## Rattus norvegicus Fkbp15 peptidylprolyl isomerase

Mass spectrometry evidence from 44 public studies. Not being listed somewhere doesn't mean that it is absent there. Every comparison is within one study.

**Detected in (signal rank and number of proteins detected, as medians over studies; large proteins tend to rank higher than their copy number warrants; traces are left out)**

  neurointermediate lobe of pituitary | no. 860 of 7400 (2 studies, 840 to 870)
  atrial cardiomyocytes | no. 1000 of 4400 (1 study)
  NR8383 cells | no. 1300 of 6000 (1 study)
  oligodendrocyte precursor cells | no. 1000 of 3400 (1 study)
  astrocytes | no. 1100 of 3700 (1 study)
  INS-1E cells | no. 1600 of 6300 (2 studies, 1400 to 1700)
  biotube graft | no. 800 of 1600 (1 study)
  PC12 cells | no. 1200 of 3700 (2 studies, 620 to 1900)
  hippocampus | no. 1900 of 8000 (3 studies, 1900 to 2400)
  bone marrow mesenchymal stromal cells | no. 1900 of 7300 (1 study)
  lung | no. 2000 of 7600 (2 studies, 1900 to 2200)
  cultured neuronal cells | no. 1900 of 6300 (1 study)
  kidney | no. 2200 of 7300 (3 studies, 1700 to 3200)
  INS-1 cells | no. 1900 of 5000 (1 study)
  thymus | no. 1700 of 3800 (1 study)
  cardiomyocytes | no. 2200 of 5500 (1 study)
  kidney tubules | no. 2500 of 5900 (1 study)
  left atrium | no. 2400 of 5600 (1 study)
  cerebellar white matter | no. 2300 of 4900 (1 study)
  left ventricle | no. 2400 of 5400 (1 study)
  right atrium | no. 2500 of 5700 (1 study)
  Sertoli cells | no. 2200 of 4400 (1 study)
  heart primordium | no. 3000 of 7200 (1 study)
  primitive heart tube | no. 3000 of 7100 (1 study)
  cerebellum molecular layer | no. 2600 of 5100 (1 study)
  submandibular gland | no. 2500 of 4700 (1 study)
  heart | no. 3000 of 6500 (2 studies, 2400 to 3500)
  right ventricle | no. 2700 of 5300 (1 study)
  testis | no. 2800 of 5600 (1 study)
  cortical neurons | no. 2600 of 4700 (1 study)
  skeletal muscle | no. 2200 of 3400 (1 study)
  liver | no. 2400 of 3900 (6 studies, 1300 to 3000)
  heart left ventricle | no. 2300 of 3400 (1 study)
  spermatocytes | no. 2700 of 4300 (1 study)
  trigeminal ganglion | no. 2800 of 4800 (1 study)
  R28 cells | no. 2700 of 4200 (1 study)
  frontal cortex | no. 3200 of 5800 (2 studies, 3000 to 3300)
  glomerulus | no. 3400 of 6200 (1 study)
  spinal cord | no. 4200 of 6700 (2 studies)

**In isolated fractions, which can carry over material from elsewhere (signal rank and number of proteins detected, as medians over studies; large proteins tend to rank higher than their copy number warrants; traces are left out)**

  INS-1E cells, membranes | no. 690 of 9300 (1 study)

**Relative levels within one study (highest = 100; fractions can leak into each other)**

  kidney 100, lung 80, skeletal muscle 66, testis 46
  fractions of INS-1E cells: membranes 100, whole 35, nucleus 14, cytoplasm 10

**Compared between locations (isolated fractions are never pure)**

  femoral bone tissue of rats | defect callus with scaffold vs contralateral bone, diabetic rats, 21 days | 1.3x higher (n=4)
  Rattus norvegicus INS-1E cells | cytoplasm vs total lysate | 4.4x lower (n=3)
  Rattus norvegicus INS-1E cells | membrane fraction vs total lysate | 2.3x higher (n=3)
  Rattus norvegicus INS-1E cells | nucleus vs total lysate | 2.6x lower (n=3)
  Rattus norvegicus | tubules vs glomeruli, after ex vivo perifusion | 2.4x higher (n=3)
  Rattus norvegicus | testis vs kidney | 2.1x lower (n=4)